A0A2K5VDM2 (Ankyrin-3) in Macaca fascicularis

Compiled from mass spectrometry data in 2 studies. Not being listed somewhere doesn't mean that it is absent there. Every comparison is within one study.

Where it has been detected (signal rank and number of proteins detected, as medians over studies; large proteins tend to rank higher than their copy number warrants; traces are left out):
- cerebral cortex: #3300 of 5300 (1 study)
- spinal cord: #3400 of 5200 (1 study)

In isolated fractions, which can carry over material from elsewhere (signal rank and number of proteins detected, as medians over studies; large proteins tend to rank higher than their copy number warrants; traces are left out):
- cerebral cortex, synaptosomes: #600 of 7900 (1 study)